Metabolite changes in sam1 sam2 double-knockout Saccharomyces cerevisiae 15 hours after SAM withdrawal

Budding yeast without either SAM synthetase cannot produce S-adenosylmethionine and were maintained on SAM in the medium. Here cells were shifted to SAM-free minimal medium for 15 hours and compared with cells taken before the shift. The study links SAM shortage to reduced protein lipoylation, a slower TCA cycle and diversion of carbon into amino acid synthesis. Metabolites were measured by targeted positive-ion HILIC mass spectrometry.

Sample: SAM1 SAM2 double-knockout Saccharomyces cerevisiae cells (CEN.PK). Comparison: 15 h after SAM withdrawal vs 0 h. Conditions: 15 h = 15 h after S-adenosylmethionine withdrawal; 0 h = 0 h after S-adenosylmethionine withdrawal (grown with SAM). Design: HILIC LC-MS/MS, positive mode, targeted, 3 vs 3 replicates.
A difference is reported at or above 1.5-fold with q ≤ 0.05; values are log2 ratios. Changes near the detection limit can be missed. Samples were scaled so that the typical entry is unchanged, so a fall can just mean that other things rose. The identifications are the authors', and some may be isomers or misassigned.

Of 118 compounds compared, 39 were higher and 28 lower in “15 h” than in “0 h”.

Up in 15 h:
Molecule	Log2 fold change	Consistent replicates
Methionine sulfoxide	+6.9	3/3
Dimethylglycine	+5.9	3/3
Methionine	+5.7	3/3
N-Acetylputrescine	+5.1	3/3
Ethanolamine	+3.1	3/3
Alanine	+3.1	3/3
Lysine	+2.9	3/3
Homocysteine	+2.8	3/3
Kynurenine	+2.8	3/3
Tyrosine	+2.8	3/3
Ornithine	+2.7	3/3
S-Methylcysteine	+2.6	3/3
Valine	+2.5	3/3
1-Methyladenosine	+2.3	3/3
Sarcosine	+2.3	3/3
N6-Acetyllysine	+2.2	3/3
Leucine	+2.2	3/3
N-Acetyllysine	+2.2	3/3
Asparagine	+2.0	3/3
Phenylalanine	+1.8	3/3
Threonine	+1.8	3/3
N-Acetylornithine	+1.7	3/3
ADMA	+1.7	3/3
Glutamine	+1.6	3/3
Pipecolic acid	+1.5	3/3
GABA	+1.5	3/3
Proline	+1.4	3/3
CMP	+1.4	3/3
UMP	+1.3	3/3
Glutamic acid	+1.2	3/3
Pyridoxamine	+1.2	3/3
Arginine	+1.1	3/3
Aspartic acid	+1.1	3/3
Argininosuccinic acid	+1.0	3/3
N-Acetylglutamine	+0.8	3/3
Nicotinamide	+0.8	3/3
NMN	+0.8	3/3
Tryptophan	+0.8	3/3
Indole	+0.7	3/3

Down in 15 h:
Compound	Log2 fold change	Consistent replicates
Cystathionine	-3.9	3/3
Glycerophosphocholine	-2.9	3/3
S-Adenosylhomocysteine	-2.9	3/3
Adenine	-2.9	3/3
5'-Methylthioadenosine	-2.4	3/3
S-Adenosylmethionine	-2.2	3/3
Deoxyguanosine	-2.2	3/3
NADPH	-2.2	3/3
Glutathione	-2.2	3/3
1-Methylnicotinamide	-2.1	3/3
Propionyl-CoA	-2.0	3/3
Riboflavin	-1.9	3/3
Homoserine	-1.9	3/3
Guanosine	-1.8	3/3
Phosphoserine	-1.5	2/2
TMP	-1.5	3/3
NADH	-1.3	3/3
FAD	-1.3	3/3
Betaine aldehyde	-1.3	3/3
Choline	-1.3	3/3
Acetyl-CoA	-1.2	3/3
Guanine	-1.1	3/3
Folic acid	-1.1	3/3
Adenosine	-1.0	3/3
Betaine	-1.0	3/3
Coenzyme A	-1.0	3/3
Glutathione disulfide	-0.8	3/3
NADP+	-0.7	3/3

Methionine and its oxidized form, methionine sulfoxide, rise strongly, and dimethylglycine and N-acetylputrescine rise more than thirty-fold. Leucine and arginine, which the study highlights as products of diverted TCA-cycle carbon, are up 4.5- and 2.2-fold. SAM, S-adenosylhomocysteine, cystathionine and glutathione fall.